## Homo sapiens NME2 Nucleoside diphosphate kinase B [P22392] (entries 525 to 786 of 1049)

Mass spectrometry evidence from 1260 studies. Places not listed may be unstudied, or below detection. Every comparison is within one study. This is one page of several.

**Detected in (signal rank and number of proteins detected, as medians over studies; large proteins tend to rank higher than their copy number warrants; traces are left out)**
* synovial membrane | #590 of 7000 (1 study)
* lung tumor | #430 of 3500 (3 studies, 130 to 1200)
* intracellular in epithelial cells (Pseudomonas aeruginosa with Homo sapiens) | #470 of 4200 (1 study)
* tonsil | #340 of 2200 (1 study)
* mesangial cells | #610 of 6800 (1 study)
* intrahepatic cholangiocarcinoma cell lines | #380 of 2700 (1 study)
* wound fluid | #200 of 750 (1 study)
* epidermis | #320 of 1900 (3 studies, 120 to 830)
* type 1 skeletal muscle fibers | #320 of 1900 (1 study)
* placental villi (Homo sapiens with Zika virus) | #430 of 3200 (1 study)
* glomerulus | #230 of 930 (3 studies, 210 to 480)
* cerebral cortex | #590 of 6100 (2 studies, 560 to 610)
* brainstem | #480 of 4000 (1 study)
* liver spheroids | #290 of 1500 (1 study)
* breast milk | #160 of 460 (1 study)
* glioblastoma stem cells | #450 of 3400 (1 study)
* lymph node | #340 of 2000 (1 study)
* B-ALL cells | #330 of 1800 (1 study)
* sperm | #360 of 2100 (5 studies, 190 to 1200)
* paraganglioma | #460 of 3500 (1 study)
* cartilage chondrocytes | #440 of 3100 (1 study)
* left ventricle myocardium | #330 of 1800 (2 studies, 280 to 390)
* craniopharyngioma | #470 of 3600 (1 study)
* vertebral bone | #150 of 360 (1 study)
* bone marrow mesenchymal stromal cells | #550 of 4800 (2 studies, 78 to 1000)
* nasal mucosa | #390 of 2400 (2 studies, 140 to 640)
* SUM159PT cells | #600 of 5600 (3 studies, 63 to 2300)
* colon goblet cells | #660 of 6800 (1 study)
* HFFF2 cells (Homo sapiens with Human betaherpesvirus 5) | #660 of 6800 (1 study)
* cardiac organoids | #470 of 3400 (1 study)
* olfactory mucosa | #470 of 3300 (1 study)
* U1 cells (Homo sapiens with Human immunodeficiency virus 1) | #650 of 6400 (1 study)
* coronary artery | #240 of 880 (1 study)
* choroid plexus organoids | #650 of 6300 (1 study)
* carotid artery | #160 of 370 (1 study)
* occipital cortex | #510 of 3800 (1 study)
* breast tumor | #530 of 4100 (5 studies, 38 to 980)
* thrombus | #400 of 2300 (1 study)
* neuroepithelial stem cells | #470 of 3200 (1 study)
* medulla oblongata | #450 of 2900 (1 study)
* peripheral blood mononuclear cells | #630 of 5700 (4 studies, 240 to 3300)
* hair shaft | #180 of 440 (1 study)
* kidney tubules | #600 of 5000 (1 study)
* neural stem cells | #780 of 8400 (2 studies, 330 to 1200)
* MDA-MB-468 cells | #600 of 4800 (4 studies, 78 to 6400)
* skeletal muscle | #400 of 2100 (15 studies, middle half 340 to 460)
* follicular fluid | #270 of 980 (1 study)
* ovary | #420 of 2300 (1 study)
* saliva | #240 of 770 (5 studies, 140 to 340)
* heart | #520 of 3500 (4 studies, 200 to 690)
* anus | #450 of 2600 (1 study)
* CD4+CCR6+ T cells | #640 of 5000 (1 study)
* ABC-1 cells | #520 of 3300 (1 study)
* seminal vesicle | #390 of 1800 (1 study)
* skeletal muscle fibers | #410 of 2000 (6 studies, 170 to 690)
* iPSC-derived cortical neurons | #680 of 5500 (2 studies, 86 to 1300)
* skin tumor | #550 of 3500 (2 studies, 280 to 820)
* parietal cortex | #560 of 3700 (1 study)
* A673 cells | #720 of 5900 (2 studies, 160 to 1300)
* urothelial tumoroids | #580 of 3800 (1 study)
* NCI-H2030 cells | #740 of 6200 (1 study)
* PeTa cells | #580 of 3700 (1 study)
* KYSE-270 cells | #870 of 8300 (1 study)
* cervix | #210 of 460 (1 study)
* duodenum | #370 of 1500 (1 study)
* left atrial appendage | #460 of 2200 (1 study)
* HFF cells infected with parasites (Toxoplasma gondii with Homo sapiens) | #630 of 4000 (1 study)
* sensorimotor cortex | #560 of 3200 (1 study)
* H292 cells | #410 of 1700 (1 study)
* internal thoracic artery endothelial cells | #550 of 3000 (1 study)
* fibroblasts (Homo sapiens with Human betaherpesvirus 5) | #840 of 6900 (1 study)
* gastric tumor tissue immune cells | #420 of 1600 (1 study)
* MCF7-TR cells | #370 of 1300 (1 study)
* gingival epithelial cells | #360 of 1100 (1 study)
* tumor | #840 of 6200 (1 study)
* bladder cancer cell lines | #740 of 4900 (1 study)
* lymphoblastoid cells | #640 of 3600 (2 studies, 630 to 650)
* iPSC-derived midbrain progenitor cells | #870 of 6700 (1 study)
* UM-UC-3 cells | #700 of 4100 (2 studies, 660 to 730)
* oocytes | #480 of 1900 (1 study)
* bile duct | #580 of 2800 (2 studies, 510 to 650)
* pelvis | #820 of 5400 (1 study)
* stool | #220 of 370 (1 study)
* prostate tumor orthograft (Homo sapiens with Mus musculus) | #610 of 3000 (1 study)
* HEK293T cells (Homo sapiens with Human immunodeficiency virus 1) | #320 of 800 (1 study)
* lung | #660 of 3400 (7 studies, 150 to 2000)
* monocytes | #580 of 2600 (2 studies, 410 to 750)
* prefrontal cortex | #440 of 1500 (1 study)
* gastric tumor stroma | #450 of 1500 (1 study)
* exocrine pancreas parenchyma | #570 of 2500 (1 study)
* intestine | #560 of 2400 (2 studies, 540 to 580)
* lymph node perfusate | #450 of 1500 (1 study)
* placenta | #520 of 2000 (2 studies, 320 to 730)
* surgical drain fluid | #490 of 1700 (1 study)
* temporal cortex | #840 of 4800 (2 studies, 300 to 1400)
* middle temporal gyrus | #690 of 3200 (1 study)
* cerebellum | #750 of 3700 (3 studies, 590 to 940)
* Huh7 cells (Homo sapiens with SARS coronavirus) | #1000 of 6500 (1 study)
* Huh7 cells (Homo sapiens with Severe acute respiratory syndrome coronavirus 2) | #960 of 5900 (2 studies, 110 to 1800)
* arterial media | #330 of 670 (1 study)
* motor cortex | #710 of 3000 (1 study)
* CD8+ T cells | #630 of 2400 (4 studies, 190 to 990)
* vitreous humor | #300 of 540 (1 study)
* iPSC-derived podocytes | #780 of 3400 (1 study)
* urinary bladder | #770 of 3100 (2 studies, 700 to 840)
* heart left ventricle | #920 of 4300 (4 studies, 310 to 3100)
* NCI-H292 cells | #640 of 2000 (1 study)
* B cells | #950 of 4400 (2 studies, 920 to 980)
* Purkinje cells | #840 of 3400 (1 study)
* endothelial cells | #770 of 2700 (2 studies, 66 to 1500)
* intermediate monocytes | #960 of 4100 (1 study)
* reticulocytes | #520 of 1200 (1 study)
* adipocytes | #940 of 3700 (2 studies, 600 to 1300)
* acute myeloid leukemia cells | #1000 of 4300 (1 study)
* cultured breast cell line | #1300 of 6900 (1 study)
* drain fluid | #620 of 1500 (1 study)
* meninges | #860 of 2800 (2 studies, 220 to 1500)
* aqueous humor | #540 of 1100 (3 studies, 470 to 680)
* cardiac microtissue | #970 of 3300 (1 study)
* testis | #760 of 2000 (1 study)
* 293T cells (Homo sapiens with Severe acute respiratory syndrome coronavirus 2) | #1500 of 7600 (1 study)
* bone marrow reticulocytes | #720 of 1700 (1 study)
* 1321N1 cells | #1800 of 11000 (1 study)
* dentate gyrus | #1200 of 4900 (1 study)
* exocrine pancreas | #1300 of 5800 (2 studies, 820 to 1800)
* naive B cells | #750 of 1800 (1 study)
* infected red blood cells (Plasmodium falciparum with Homo sapiens) | #790 of 1900 (1 study)
* blood platelets | #800 of 1900 (3 studies, 230 to 930)
* induced neurons | #1400 of 5900 (5 studies, 270 to 2100)
* trophoblast stem cells | #1200 of 4400 (1 study)
* cortical organoids | #1300 of 4900 (4 studies, 140 to 2600)
* cerebrospinal fluid | #620 of 1100 (2 studies, 580 to 650)
* 293T cells | #1600 of 7600 (1 study)
* skull | #1200 of 4200 (2 studies, 1100 to 1300)
* SW1710 cells | #970 of 2500 (1 study)
* pancreatic stroma | #880 of 2000 (1 study)
* epidermal keratinocytes | #990 of 2600 (2 studies, 200 to 1800)
* UMRC-2 cells | #1000 of 2400 (1 study)
* Calu-3 cells | #1800 of 7400 (2 studies, 650 to 2900)
* decidua | #900 of 1900 (1 study)
* blood plasma | #700 of 1100 (2 studies, 570 to 840)
* ventricular zone | #1100 of 2600 (1 study)
* urine | #1000 of 2200 (3 studies, 550 to 1200)
* DAOY cells | #1700 of 5900 (2 studies, 110 to 3200)
* trigeminal ganglion | #1100 of 2300 (1 study)
* placenta barrier model | #1900 of 7000 (1 study)
* SUIT-2.028 cells | #960 of 1700 (1 study)
* Burkitt lymphoma tumor | #1600 of 4900 (1 study)
* HBLAK cells | #1100 of 2400 (1 study)
* VM-Cub-1 cells | #1200 of 2400 (1 study)
* midbrain organoids | #1600 of 4400 (2 studies, 1500 to 1600)
* myospheres | #1200 of 2500 (1 study)
* vertebra | #1800 of 5700 (1 study)
* dental plaque (microbial community with Homo sapiens) | #1200 of 2500 (1 study)
* differentiated neurons | #1400 of 3200 (1 study)
* cortical plate | #1300 of 2600 (1 study)
* iPSC-derived cardioids | #1700 of 4600 (1 study)
* bone marrow mesenchymal stem cells | #2000 of 5500 (2 studies, 380 to 3500)
* CHP-212 cells | #1200 of 1900 (1 study)
* honeycomb cyst airway | #1700 of 3500 (1 study)
* carotid atherosclerotic plaque | #1600 of 3000 (2 studies, 340 to 2900)
* fibroblastic foci | #1500 of 2700 (1 study)
* SK-MEL-28 cells | #2600 of 7000 (2 studies, 99 to 5000)
* SNU-C5 cells (Homo sapiens with Escherichia coli) | #3200 of 9100 (1 study)
* skeletal muscle myotubes | #2000 of 3300 (1 study)
* SNU-C5 cells | #3300 of 8000 (1 study)
* spleen | #2100 of 3200 (1 study)
* Huh7 cells (Homo sapiens with MERS coronavirus) | #3100 of 6900 (1 study)
* MCF7 and T47D cells | #3300 of 7400 (1 study)
* osteoblasts | #3200 of 7100 (1 study)
* naive pluripotent stem cells | #2600 of 4300 (1 study)
* VL-17A cells | #3200 of 6100 (1 study)
* osteosarcoma cells | #3500 of 7100 (1 study)
* D283 Med cells | #4100 of 9600 (1 study)
* mammary xenograft tumor (Homo sapiens with Mus musculus) | #3800 of 8100 (1 study)
* iPSC-derived neuronal cells | #4000 of 7600 (1 study)
* ovarian clear cell carcinoma cells | #3600 of 6100 (1 study)
* giant cell tumor of bone cells | #4000 of 7000 (1 study)
* LS180 cells | #4900 of 11000 (1 study)
* iPSC-derived neural cells | #4400 of 8300 (1 study)
* 1BR3-hTERT cells | #4800 of 7400 (1 study)

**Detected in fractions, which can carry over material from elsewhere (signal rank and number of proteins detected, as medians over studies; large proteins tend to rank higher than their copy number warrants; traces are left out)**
* HEK293F cells, cytoplasm | #23 of 5700 (1 study)
* LS1034 cells, culture medium | #28 of 5700 (1 study)
* neuroblastoma tumoroids, culture medium | #14 of 1200 (1 study)
* SW480 cells, culture medium | #26 of 3700 (2 studies, 21 to 31)
* HCT116 cells, culture medium | #22 of 2400 (2 studies, 12 to 31)
* HEK293F cells, cytosol | #26 of 2900 (1 study)
* COLO 205 cells, culture medium | #24 of 2200 (1 study)
* MIA PaCa-2 cells, culture medium | #28 of 2600 (2 studies, 27 to 28)
* LoVo cells, culture medium | #29 of 2100 (1 study)
* MEG-01 cells, secretome | #31 of 2300 (1 study)
* pancreatic cancer cells, culture medium | #24 of 1300 (1 study)
* fibroblasts, cytosol (Homo sapiens with Murine respirovirus) | #55 of 5900 (1 study)
* fibroblasts, cytosol | #56 of 6100 (1 study)
* engineered vascular tissue, soluble extract | #66 of 8100 (1 study)
* HCT116 cells, extracellular vesicles | #34 of 1800 (1 study)
* HT-29 cells, culture medium | #37 of 2200 (1 study)
* pancreatic cancer stem cells, culture medium | #31 of 1400 (1 study)
* HEK293 cells, cytosol | #50 of 3500 (1 study)
* brain microvascular endothelial cells, extracellular vesicles | #50 of 2900 (1 study)
* pancreatic stellate cells, culture medium | #44 of 2100 (1 study)
* A549 cells, culture medium | #52 of 2900 (2 studies, 11 to 92)
* induced pluripotent stem cells, culture medium | #40 of 1600 (1 study)
* U937 cells, culture medium | #49 of 2100 (1 study)
* MT-2 cells, culture medium (Homo sapiens with human T-lymphotropic virus 1) | #31 of 830 (1 study)
* glioblastoma cells, culture medium | #64 of 2400 (1 study)
* BLaER1 cells, chromatin | #95 of 4800 (1 study)
* DiFi cells, supermeres | #46 of 1100 (2 studies, 31 to 60)
* BJ fibroblasts, protein aggregates | #54 of 1500 (1 study)
* HUVEC, culture medium | #79 of 3100 (1 study)
* MDA-MB-231 cells, cytosol | #96 of 4200 (1 study)
* KG-1a cells, SMA-resistant membranes | #77 of 2700 (1 study)
* LN-308 cells, culture medium | #52 of 1100 (1 study)
* brain white matter, myelin | #110 of 4600 (1 study)
* H522 cells, culture medium | #58 of 1300 (1 study)
* HD-MB03 cells, nucleus | #82 of 2200 (1 study)
* HPDE cells, culture medium | #81 of 2000 (1 study)
* iPSC-derived astrocytes, culture medium | #110 of 3100 (1 study)
* 3D bone model, culture medium | #92 of 2300 (1 study)
* breast cancer cell lines, culture medium | #77 of 1500 (1 study)
* HT-29 cells, extracellular vesicles | #98 of 2300 (1 study)
* keratinocytes, culture medium | #76 of 1400 (2 studies, 62 to 90)
* HNSCC cell lines, culture medium | #110 of 3000 (1 study)
* iPSC-derived astrocytes, extracellular vesicles | #120 of 3600 (1 study)
* dental pulp stem cells, culture medium | #100 of 2300 (1 study)
* PC-9 cells, culture medium | #22 of 110 (1 study)
* MDA-MB-231 cells, extracellular vesicles | #97 of 2000 (3 studies, 78 to 100)
* spinal microtissues, culture medium | #62 of 830 (1 study)
* Caco-2 cells, culture medium | #100 of 2200 (1 study)
* H1650 cells, culture medium | #59 of 730 (1 study)
* U2OS cells, mitochondria-enriched membranes | #140 of 3900 (1 study)
* SUIT-2 cells, culture medium | #97 of 1900 (1 study)
* naive pluripotent stem cells, chromatin | #170 of 5600 (1 study)
* HEK293 cells, nucleoplasm | #140 of 3700 (2 studies, 120 to 160)
* mesenchymal progenitors, culture medium | #32 of 190 (1 study)
* iPSC-derived astrocytes, extracellular vesicles (Homo sapiens with JC polyomavirus) | #140 of 3600 (1 study)
* pancreatic cancer cell lines, cell surface | #140 of 3600 (1 study)
* nasal epithelial cells, mucus | #150 of 4000 (1 study)
* HL-60 cells, SMA-resistant membranes | #91 of 1400 (1 study)
* HCT116 cells, cytoplasm | #140 of 3200 (1 study)
* PANC-1 cells, culture medium | #100 of 1600 (3 studies, 12 to 170)
* pancreatic cells, culture medium | #49 of 370 (1 study)
* bronchial epithelial cells, mucus | #160 of 4000 (1 study)
* MDA-MB-468 cells, culture medium | #130 of 2400 (1 study)
* stem cells from human exfoliated deciduous teeth, culture medium | #120 of 2100 (1 study)
* BxPC-3 cells, culture medium | #130 of 2600 (1 study)
* iPSC-derived cardiomyocytes, culture medium | #100 of 1500 (1 study)
* virions (Human betaherpesvirus 5 with Homo sapiens) | #140 of 2800 (1 study)
* PC-3 cells, extracellular vesicles | #170 of 3600 (1 study)
* LoVo cells, extracellular vesicles | #120 of 2000 (1 study)
* bone marrow mesenchymal stromal cells, culture medium | #93 of 1100 (2 studies, 77 to 110)
* adipose-derived mesenchymal stromal cells, culture medium | #170 of 3700 (2 studies, 130 to 220)
* A549 cells, cytosol | #42 of 210 (1 study)
* HEK293T cells, microsomes | #230 of 6400 (1 study)
* C91/PL cells, virions (Homo sapiens with Human T-lymphotropic virus 1) | #140 of 2100 (1 study)
* MCF10A cells, extracellular vesicles | #140 of 2100 (1 study)
* fibroblasts, mitochondria-enriched membranes | #170 of 3100 (1 study)
* breast cancer bone metastatic cells, Dact1 condensates | #100 of 1100 (1 study)
* brain, total lysate | #100 of 1100 (1 study)
* umbilical vein endothelial cells, mitochondria (Homo sapiens with Acinetobacter baumannii) | #160 of 2600 (1 study)
* H1975 cells, culture medium | #95 of 920 (2 studies, 86 to 100)
* H2228 cells, culture medium | #120 of 1300 (1 study)